Plscr4 – Phospholipid scramblase 4 in Mus musculus

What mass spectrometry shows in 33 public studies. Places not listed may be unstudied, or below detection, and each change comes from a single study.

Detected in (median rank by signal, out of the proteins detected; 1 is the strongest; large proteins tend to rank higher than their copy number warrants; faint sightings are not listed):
- brain endothelial cells: rank 1800 of 4900 (4 studies, 1400 to 4800)
- kidney glomerulus: rank 2700 of 8800 (1 study)
- superior mesenteric artery: rank 1600 of 2400 (1 study)
- lung: rank 3000 of 8400 (5 studies, 1700 to 5600)
- heart left ventricle: rank 2800 of 5100 (1 study)
- sciatic nerve: rank 3200 of 6700 (4 studies, 2100 to 4900)
- liver endothelial cells: rank 2600 of 4100 (1 study)
- liver sinusoidal endothelial cells: rank 3300 of 6500 (1 study)
- mast cells: rank 3400 of 6600 (1 study)
- glomerular endothelial cells: rank 2700 of 4000 (1 study)
- dorsal root ganglion: rank 4100 of 8800 (2 studies, 4000 to 4200)
- stomach: rank 3900 of 7700 (1 study)
- thoracic aorta: rank 4000 of 7900 (1 study)
- spleen: rank 4200 of 8300 (1 study)
- femur: rank 3900 of 6200 (1 study)
- forearm bone: rank 4100 of 6400 (1 study)
- kidney: rank 5200 of 8700 (2 studies, 3500 to 6900)
- glomeruli: rank 6000 of 9700 (1 study)
- forebrain: rank 5300 of 7600 (1 study)
- liver: rank 7200 of 11000 (1 study)

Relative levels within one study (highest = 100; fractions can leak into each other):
- sciatic nerve 100, dorsal root ganglion 41

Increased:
- Compound 27 Elovl1 inhibitor (5 days) vs vehicle [cytoplasmic fraction of bone marrow cells from INR leukemic mice co-cultured with bone marrow endothelial cells]: 1.6-fold (n=3)
- Compound 27 Elovl1 inhibitor (7 days) vs vehicle [membrane fraction of bone marrow cells from INR leukemic mice co-cultured with bone marrow endothelial cells]: 1.7-fold (n=3)
- CMTR1 conditional knockout (Emx1-Cre) vs wild type [hippocampus of 10-week-old male mice]: 1.5-fold (n=4)
- 14-week-old vs 4-week-old females [sciatic nerve of C57BL/6J mice]: 1.5-fold (n=3)

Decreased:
- Hpb infection (day 14) vs naive, in control mice [duodenum of adult MCPT5WT x ST2f/f littermate control mice]: 2.3-fold (n=4)
- Hpb infection (day 14) vs naive, in mast cell ST2 cKO mice [duodenum of adult MCPT5Cre x ST2f/f mast cell ST2 conditional knockout mice]: 2.4-fold (n=4)
- hepatocyte Tsc1 knockout with RagA GTP vs wild type [livers of adult female mice after 24 h fasting]: 1.4-fold (n=4)
- bleomycin-induced fibrosis at day 28 vs healthy day 0 [lung tissue of mice]: 1.5-fold (n=4)
- bleomycin (21 days) vs PBS, in wild type [lung of adult C57BL/6J mice]: 1.4-fold (n=3)
- smooth muscle-specific LRP1 knockout vs wild type [superior mesenteric artery of 14-week-old mice]: quantified only in wild type (n=4)

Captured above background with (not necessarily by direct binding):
- PSD95 intrabody-TurboID vs control TurboID, wild-type mice, 1 month [biotinylated proteins captured from hippocampal CA1 pyramidal neurons of mice]: 2.6-fold (n=4)
- PSD95 intrabody-TurboID vs control TurboID, AppNL-G-F mice, 1 month [biotinylated proteins captured from hippocampal CA1 pyramidal neurons of mice]: quantified only in APP 1m PSD95 (n=4)

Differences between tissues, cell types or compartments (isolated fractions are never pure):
- isolated brain endothelial cells vs full brain tissue [Mus musculus]: 6.4-fold higher (n=4)
- dorsal spinal cord vs dorsal root ganglia [Mus musculus]: quantified only in DRG (n=6)